== Danio rerio ehd1b, EH domain-containing protein 1 ==

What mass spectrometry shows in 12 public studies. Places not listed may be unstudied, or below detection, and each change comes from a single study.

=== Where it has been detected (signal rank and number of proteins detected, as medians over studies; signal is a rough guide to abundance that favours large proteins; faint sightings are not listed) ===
sperm: #54 of 4700 (1 study)
testis: #180 of 1100 (1 study)
atrium: #590 of 5300 (1 study)
PAC2 cells: #700 of 6400 (1 study)
gastrointestinal tract: #370 of 1700 (1 study)
ventricle: #690 of 5000 (1 study)
larval trunk: #930 of 5700 (1 study)
endothelial cells: #840 of 2000 (1 study)
liver: #1500 of 5200 (1 study)
embryo: #1300 of 2700 (2 studies, 1000 to 1600)
eye: #1500 of 2700 (1 study)

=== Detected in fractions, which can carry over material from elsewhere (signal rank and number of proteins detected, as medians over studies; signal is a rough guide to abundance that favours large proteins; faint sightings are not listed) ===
skeletal muscle, mitochondria: #270 of 1100 (1 study)